Proteins in extracellular vesicles released by human A3.01 CD4+ T cells expressing GFP (1 to 191 of 767)

Extracellular vesicles were collected by differential centrifugation, filtration and ultracentrifugation from the culture medium of the human CD4+ T-cell line A3.01. The cells had been transduced with a retrovirus that expresses GFP alone and sorted for GFP, so they act as the control for cells expressing the HIV-1 accessory protein Nef, which reshapes host membrane-protein trafficking. The cells were grown in medium with exosome-depleted fetal bovine serum.

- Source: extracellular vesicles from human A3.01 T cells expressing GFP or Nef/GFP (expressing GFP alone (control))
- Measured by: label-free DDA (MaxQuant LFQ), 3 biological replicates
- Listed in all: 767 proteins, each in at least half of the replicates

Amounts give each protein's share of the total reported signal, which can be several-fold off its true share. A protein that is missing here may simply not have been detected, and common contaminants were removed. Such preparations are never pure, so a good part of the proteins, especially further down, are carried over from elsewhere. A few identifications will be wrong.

gene_name,protein_id,protein,amount (ppm),detected_in,known_location
ACTG1,P63258,"Actin, cytoplasmic 2",82000,3/3,cytoplasm and cytoskeleton
HIST1H4A,P62803,Histone H4,70000,3/3,nucleus and chromosome
PDCD6IP,Q8WUM4,Programmed cell death 6-interacting protein,57000,3/3,cytoplasm and cytosol
MSN,P26038,Moesin,55000,3/3,cell membrane and cytoplasm
H2AC20,A1A4R1,Histone H2A type 2-C,45000,3/3,nucleus and chromosome
H2BC12,Q2M2T1,Histone H2B type 1-K,32000,3/3,nucleus and chromosome
IGSF8,Q969P0,Immunoglobulin superfamily member 8,29000,3/3,cell membrane
HIST2H3A,P84227,Histone H3.2,26000,3/3,nucleus and chromosome
SDCBP,O00560,Syntenin-1,25000,3/3,cell junction and focal adhesion
HSPA8,P11142,Heat shock cognate 71 kDa protein,19000,3/3,cytoplasm and melanosome
SLC3A2,P08195,Amino acid transporter heavy chain SLC3A2,19000,3/3,apical cell membrane and cell membrane
CLTC,P49951,Clathrin heavy chain 1,18000,3/3,cytoplasmic vesicle membrane and membrane
TUBB5,Q2KJD0,Tubulin beta-5 chain,14000,3/3,cytoplasm and cytoskeleton
TUBA1D/TUBA3,Q2HJ86,Tubulin alpha-1D chain,13000,3/3,cytoplasm and cytoskeleton
FLNA,P21333,Filamin-A,11000,3/3,cytoplasm and cell cortex
CFL1,P23528,Cofilin-1,11000,3/3,nucleus and cytoplasm
RPS27A/UBA52,P62992,Ubiquitin-ribosomal protein eS31 fusion protein,11000,3/3,cytoplasm and nucleus
CLIC1,O00299,Chloride intracellular channel protein 1,9600,3/3,nucleus and cytoplasm
CD44,P16070,CD44 antigen,8700,3/3,cell membrane and cell projection
ITGB3,P05106,Integrin beta-3,8400,3/3,cell membrane and cell projection
ACTC1/ACTA1/ACTG2/…,Q3ZC07,"Actin, alpha cardiac muscle 1",8300,3/3,cytoplasm and cytoskeleton
RAP1B,P61223,Ras-related protein Rap-1b,8200,3/3,cell membrane and cytoplasm
EHD1,Q9H4M9,EH domain-containing protein 1,8000,3/3,recycling endosome membrane and early endosome membrane
CD81,P60033,CD81 antigen,8000,3/3,cell membrane and basolateral cell membrane
HSP90AB1,P08238,Heat shock protein HSP 90-beta,7700,3/3,cytoplasm and melanosome
GAPDH,P04406,Glyceraldehyde-3-phosphate dehydrogenase,7000,3/3,cytoplasm and cytosol
ENO1,P06733,Alpha-enolase,7000,3/3,cytoplasm and cell membrane
EEF1A1,P68103,Elongation factor 1-alpha 1,7000,3/3,cytoplasm and nucleus
TFRC,P02786,Transferrin receptor protein 1,6700,3/3,cell membrane and melanosome
GNB1,P62871,Guanine nucleotide-binding protein G(I)/G(S)/G(T) subunit beta-1,6400,3/3,
BSG,Q865R3,Basigin,6100,3/3,cell membrane and endoplasmic reticulum
ITGA4,P13612,Integrin alpha-4,6100,3/3,membrane
YWHAZ,P63103,14-3-3 protein zeta/delta,6000,3/3,cytoplasm and melanosome
ITGB1,P05556,Integrin beta-1,5800,3/3,cell membrane and cell projection
VCP,P55072,Transitional endoplasmic reticulum ATPase,5400,3/3,cytoplasm and cytosol
GNAI2,P04899,Guanine nucleotide-binding protein G(i) subunit alpha-2,5000,3/3,cytoplasm and cytoskeleton
DIP2B,Q9P265,Disco-interacting protein 2 homolog B,4500,3/3,cell projection and dendrite
HLA-A,P04439,"HLA class I histocompatibility antigen, A alpha chain",4300,3/3,cell membrane and endoplasmic reticulum
MYO1G,B0I1T2,Unconventional myosin-Ig,4300,3/3,cell membrane and cell projection
SLC1A5,Q15758,Neutral amino acid transporter B(0),4000,3/3,cell membrane and melanosome
CD47,Q08722,Leukocyte surface antigen CD47,4000,3/3,cell membrane
RPS8,Q5E958,Small ribosomal subunit protein eS8,3900,3/3,cytoplasm and membrane
HSP90AA1,Q76LV2,Heat shock protein HSP 90-alpha,3900,3/3,nucleus and cytoplasm
TUBA1B,P81947,Tubulin alpha-1B chain,3900,3/3,cytoplasm and cytoskeleton
NHERF1,O14745,Na(+)/H(+) exchange regulatory cofactor NHE-RF1,3800,3/3,cytoplasm and apical cell membrane
TLN1,Q9Y490,Talin-1,3800,3/3,cell projection and ruffle membrane
PFN1,P07737,Profilin-1,3700,3/3,cytoplasm and cytoskeleton
ADAM10,O14672,Disintegrin and metalloproteinase domain-containing protein 10,3700,3/3,cell membrane and Golgi
C16orf54,Q6UWD8,Transmembrane protein C16orf54,3600,3/3,membrane
EZR,P15311,Ezrin,3400,3/3,apical cell membrane and cell projection
PKM,P14618,Pyruvate kinase PKM,3400,3/3,cytoplasm and nucleus
RPL4,P36578,Large ribosomal subunit protein uL4,3400,3/3,cytoplasm
RAC2,Q9TU25,Ras-related C3 botulinum toxin substrate 2,3300,3/3,cytoplasm and membrane
RHOG,P84095,Rho-related GTP-binding protein RhoG,3200,3/3,cell membrane
ICAM3,P32942,Intercellular adhesion molecule 3,3100,3/3,membrane
TMSB4,P62326,Thymosin beta-4,3000,3/3,cytoplasm and cytoskeleton
ATP1A1,P05023,Sodium/potassium-transporting ATPase subunit alpha-1,3000,3/3,cell membrane and basolateral cell membrane
EEF2,P13639,Elongation factor 2,2900,3/3,cytoplasm and nucleus
TSG101,Q99816,Tumor susceptibility gene 101 protein,2900,3/3,cytoplasm and early endosome membrane
PTPRC,P08575,Receptor-type tyrosine-protein phosphatase C,2700,3/3,cell membrane and membrane raft
VPS37B,Q9H9H4,Vacuolar protein sorting-associated protein 37B,2600,3/3,late endosome membrane
ANXA2/ANXA2P2,P07355,Annexin A2,2500,3/3,secreted and extracellular space
ACTBL2,Q562R1,Beta-actin-like protein 2,2500,2/3,cytoplasm and cytoskeleton
TTYH3,Q9C0H2,Protein tweety homolog 3,2500,3/3,cell membrane
CORO1A,P31146,Coronin-1A,2400,3/3,cytoplasm and cytoskeleton
RPL7,P18124,Large ribosomal subunit protein uL30,2300,3/3,cytoplasm
ARHGDIB,P52566,Rho GDP-dissociation inhibitor 2,2300,3/3,cytoplasm and cytosol
H2AC6/H2AC25/H2AC4,Q93077,Histone H2A type 1-C,2200,3/3,nucleus and chromosome
RHOA,P61585,Transforming protein RhoA,2100,3/3,cell membrane and cytoplasm
RPL18,Q5E973,Large ribosomal subunit protein eL18,2100,3/3,cytoplasm and cytosol
CSNK2A1,P68399,Casein kinase II subunit alpha,2000,3/3,nucleus
VPS28,Q9UK41,Vacuolar protein sorting-associated protein 28 homolog,2000,3/3,cell membrane and late endosome membrane
ANXA1,P04083,Annexin A1,2000,3/3,nucleus and cytoplasm
CLIC4,Q9Y696,Chloride intracellular channel protein 4,1900,3/3,cytoplasm and cytoskeleton
ARRDC1,Q8N5I2,Arrestin domain-containing protein 1,1800,3/3,cell membrane
LDHB,P07195,L-lactate dehydrogenase B chain,1800,3/3,cytoplasm and mitochondrion
PGK1,P00558,Phosphoglycerate kinase 1,1800,3/3,cytoplasm and cytosol
ITGA6,P23229,Integrin alpha-6,1800,3/3,cell membrane
MIF,P14174,Macrophage migration inhibitory factor,1800,3/3,secreted and cytoplasm
SERINC5,Q86VE9,Serine incorporator 5,1700,3/3,cell membrane and cytoplasm
LCK,P06239,Tyrosine-protein kinase Lck,1700,3/3,cell membrane and cytoplasm
LDHA,P00338,L-lactate dehydrogenase A chain,1700,3/3,cytoplasm
CD37,P11049,Leukocyte antigen CD37,1700,3/3,cell membrane
EIF4A1,Q3SZ54,Eukaryotic initiation factor 4A-I,1700,3/3,cytoplasm and perinuclear region
ALDOA,P04075,Fructose-bisphosphate aldolase A,1700,3/3,cytoplasm and myofibril
MVB12B,Q9H7P6,Multivesicular body subunit 12B,1700,3/3,endosome and late endosome membrane
YWHAG,P68252,14-3-3 protein gamma,1600,3/3,cytoplasm and cytosol
PDCD6,O75340,Programmed cell death protein 6,1600,3/3,endoplasmic reticulum and cytoplasmic vesicle
MAP4K4,O95819,Mitogen-activated protein kinase kinase kinase kinase 4,1600,3/3,cytoplasm
TUBB1,Q9H4B7,Tubulin beta-1 chain,1600,3/3,cytoplasm and cytoskeleton
RPL14,P50914,Large ribosomal subunit protein eL14,1500,3/3,cytoplasm
EHD4,Q9H223,EH domain-containing protein 4,1500,3/3,early endosome membrane and recycling endosome membrane
IQGAP1,P46940,Ras GTPase-activating-like protein IQGAP1,1500,3/3,cell membrane and nucleus
GNB2,P11017,Guanine nucleotide-binding protein G(I)/G(S)/G(T) subunit beta-2,1500,3/3,cytoplasm and perinuclear region
RAB7A,P51149,Ras-related protein Rab-7a,1500,3/3,cytoplasmic vesicle and phagosome membrane
RAP2B,P61225,Ras-related protein Rap-2b,1400,3/3,recycling endosome membrane
SIT1,Q9Y3P8,Signaling threshold-regulating transmembrane adapter 1,1400,3/3,cell membrane
B2M,P61769,Beta-2-microglobulin,1400,3/3,secreted and cell surface
TPP2,P29144,Tripeptidyl-peptidase 2,1400,3/3,cytoplasm and nucleus
YWHAE,P62261,14-3-3 protein epsilon,1300,3/3,nucleus and cytoplasm
MACROH2A1,O75367,Core histone macro-H2A.1,1300,3/3,nucleus and chromosome
BBS9,Q3SYG4,Protein PTHB1,1300,3/3,cytoplasm and cytoskeleton
MYL6,P60661,Myosin light polypeptide 6,1300,3/3,
LCP1,P13796,Plastin-2,1300,3/3,cytoplasm and cytoskeleton
CDC42,Q2KJ93,Cell division control protein 42 homolog,1200,3/3,cell membrane and midbody
RPL10/RPL10L,P27635,Large ribosomal subunit protein uL16,1200,3/3,cytoplasm
PHGDH,O43175,D-3-phosphoglycerate dehydrogenase,1200,3/3,
ITGA2B,P08514,Integrin alpha-IIb,1200,3/3,membrane
RAB10,P61026,Ras-related protein Rab-10,1100,3/3,cytoplasmic vesicle membrane and Golgi
TPI1,P60174,Triosephosphate isomerase,1100,3/3,cytoplasm
GLIPR2,Q9H4G4,Golgi-associated plant pathogenesis-related protein 1,1100,3/3,Golgi
RPL18A,Q3T003,Large ribosomal subunit protein eL20,1100,3/3,cytoplasm
GDI2,P50395,Rab GDP dissociation inhibitor beta,1100,3/3,cytoplasm and membrane
HSPA1B/HSPA1A,P0DMV9,Heat shock 70 kDa protein 1B,1100,3/3,cytoplasm and cytoskeleton
PGAM1,Q3SZ62,Phosphoglycerate mutase 1,1000,3/3,
PPIA,P62937,Peptidyl-prolyl cis-trans isomerase A,1000,3/3,cytoplasm and secreted
PRDX1,Q06830,Peroxiredoxin-1,1000,3/3,cytoplasm and melanosome
GPA33,Q99795,Cell surface A33 antigen,980,3/3,membrane
TAGLN2,P37802,Transgelin-2,980,3/3,
RPL3,P39023,Large ribosomal subunit protein uL3,960,3/3,nucleus and nucleolus
SLIT1,O75093,Slit homolog 1 protein,950,3/3,secreted
CLTA,P09496,Clathrin light chain A,950,3/3,cytoplasmic vesicle membrane and membrane
NRAS,P01111,GTPase NRas,950,3/3,cell membrane and Golgi
MVB12A,Q96EY5,Multivesicular body subunit 12A,940,3/3,cytoplasm and nucleus
RAN,Q3T054,GTP-binding nuclear protein Ran,910,3/3,nucleus and cytoplasm
ARF1/ARF3/ARF2,P84080,ADP-ribosylation factor 1,900,3/3,Golgi and synapse
RPL7A,Q2TBQ5,Large ribosomal subunit protein eL8,900,3/3,cytoplasm
WDR1,O75083,WD repeat-containing protein 1,860,3/3,cytoplasm and cytoskeleton
RAC1,P62998,Ras-related C3 botulinum toxin substrate 1,860,3/3,cell membrane and melanosome
HNRNPU,Q00839,Heterogeneous nuclear ribonucleoprotein U,850,3/3,nucleus and chromosome
RPS2,O18789,Small ribosomal subunit protein uS5,840,3/3,cytoplasm and nucleus
EPB41L2,O43491,Band 4.1-like protein 2,830,3/3,cytoplasm and cytoskeleton
GNAQ,P50148,Guanine nucleotide-binding protein G(q) subunit alpha,830,3/3,cell membrane and Golgi
SLC38A2,Q96QD8,Sodium-coupled neutral amino acid symporter 2,820,3/3,cell membrane
SYNCRIP,O60506,Heterogeneous nuclear ribonucleoprotein Q,810,3/3,cytoplasm and microsome
ICAM1,P05362,Intercellular adhesion molecule 1,800,3/3,membrane
IGSF3,O75054,Immunoglobulin superfamily member 3,800,3/3,membrane
PRKCB,P05126,Protein kinase C beta type,790,3/3,cytoplasm and nucleus
CSNK2B,P67868,Casein kinase II subunit beta,790,3/3,nucleus
BANF1,P61283,Barrier-to-autointegration factor,790,3/3,nucleus and chromosome
CAD,P27708,Multifunctional protein CAD,780,3/3,cytoplasm and nucleus
SPN,P16150,Leukosialin,770,3/3,membrane and cell projection
DNAJA1,Q5E954,DnaJ homolog subfamily A member 1,760,3/3,membrane and cytoplasm
SRSF7,Q3T106,Serine/arginine-rich splicing factor 7,750,3/3,nucleus and cytoplasm
SPTBN1,Q01082,"Spectrin beta chain, non-erythrocytic 1",740,3/3,cytoplasm and cytoskeleton
SLC44A1,Q8WWI5,Choline transporter-like protein 1,730,3/3,cell membrane and mitochondrion
CSNK2A2,P19784,Casein kinase II subunit alpha',720,3/3,nucleus and cytoplasm
TUBB4B,Q3MHM5,Tubulin beta-4B chain,700,3/3,cytoplasm and cytoskeleton
PCBP1,Q5E9A3,Poly(rC)-binding protein 1,690,3/3,nucleus and cytoplasm
PTPRF,P10586,Receptor-type tyrosine-protein phosphatase F,690,3/3,membrane
MYH9,P35579,Myosin-9,690,3/3,cytoplasm and cytoskeleton
CD5,P06127,T-cell surface glycoprotein CD5,690,3/3,cell membrane
ANXA6,P08133,Annexin A6,690,3/3,cytoplasm and melanosome
RPL15,Q5EAD6,Large ribosomal subunit protein eL15,670,3/3,cytoplasm
CD226,Q15762,CD226 antigen,670,3/3,cell membrane
PTK7,Q13308,Inactive tyrosine-protein kinase 7,660,3/3,membrane and cell junction
TSPAN7,P41732,Tetraspanin-7,660,3/3,membrane
SLC1A4,P43007,Neutral amino acid transporter A,650,3/3,membrane and melanosome
RALA/RALB,P11233,Ras-related protein Ral-A,640,3/3,cell membrane and cleavage furrow
ACTN1,Q3B7N2,Alpha-actinin-1,630,3/3,cytoplasm and cytoskeleton
CAPZA1,A4FUA8,F-actin-capping protein subunit alpha-1,630,3/3,cytoplasm and cytoskeleton
RAB1B,Q2HJH2,Ras-related protein Rab-1B,620,3/3,cytoplasm and membrane
SELL,P14151,L-selectin,610,3/3,cell membrane
CHMP4B,Q9H444,Charged multivesicular body protein 4b,600,3/3,cytoplasm and cytosol
UNC45A,Q9H3U1,Protein unc-45 homolog A,600,3/3,cytoplasm and perinuclear region
RPL17,P18621,Large ribosomal subunit protein uL22,590,3/3,cytoplasm
CD4,P01730,T-cell surface glycoprotein CD4,590,3/3,cell membrane
HSP90AB2P,Q58FF8,Putative heat shock protein HSP 90-beta 2,580,3/3,cytoplasm
YWHAH,Q04917,14-3-3 protein eta,580,3/3,
GPI,P06744,Glucose-6-phosphate isomerase,580,3/3,cytoplasm and secreted
GNAI3,P08754,Guanine nucleotide-binding protein G(i) subunit alpha-3,540,3/3,cytoplasm and cell membrane
STOM,P27105,Stomatin,540,3/3,cell membrane and cytoplasm
VCL,P18206,Vinculin,540,3/3,cell membrane and cell junction
SPTAN1,Q13813,"Spectrin alpha chain, non-erythrocytic 1",540,3/3,cytoplasm and cytoskeleton
ANXA5,P08758,Annexin A5,530,3/3,
DSTN,Q5E9D5,Destrin,530,3/3,
SRSF1,Q0VCY7,Serine/arginine-rich splicing factor 1,530,3/3,cytoplasm and nucleus
CD82,P27701,CD82 antigen,520,3/3,cell membrane and cytoplasmic vesicle
RAB35,Q15286,Ras-related protein Rab-35,520,3/3,cell membrane and membrane
CD48,P09326,CD48 antigen,510,3/3,cell membrane and membrane raft
STMN1,Q3T0C7,Stathmin,510,3/3,cytoplasm and cytoskeleton
FABP5,Q01469,Fatty acid-binding protein 5,510,3/3,cytoplasm and nucleus
ACSL4,O60488,Long-chain-fatty-acid--CoA ligase 4,510,3/3,mitochondrion and peroxisome
SRSF3,Q3SZR8,Serine/arginine-rich splicing factor 3,500,3/3,nucleus and cytoplasm
GNA13,Q14344,Guanine nucleotide-binding protein subunit alpha-13,490,3/3,cell membrane and melanosome
YWHAQ,Q3SZI4,14-3-3 protein theta,490,3/3,cytoplasm
ADGRE5,P48960,Adhesion G protein-coupled receptor E5,490,3/3,cell membrane and secreted
SLC4A7,Q9Y6M7,Sodium bicarbonate cotransporter 3,490,3/3,basolateral cell membrane and apical cell membrane
M6PR,P11456,Cation-dependent mannose-6-phosphate receptor,480,3/3,lysosome
CYFIP2,Q96F07,Cytoplasmic FMR1-interacting protein 2,470,3/3,cytoplasm and nucleus
SRGN,P10124,Serglycin,470,3/3,cytoplasmic granule and cytolytic granule

Established small-EV markers rank high: the ESCRT-associated protein ALIX (PDCD6IP), syntenin-1, the tetraspanin partner IGSF8 and CD81, along with T-cell surface proteins such as CD44, CD47, integrin alpha-4 and HLA-A. Core histones are also among the most abundant proteins. Values are each protein's share of the total measured intensity, not absolute amounts. The three replicates are repeat cultures of a single cell line, not separate donors. The cells were grown with bovine serum, so proteins whose peptides are identical in cow and human may partly come from the medium.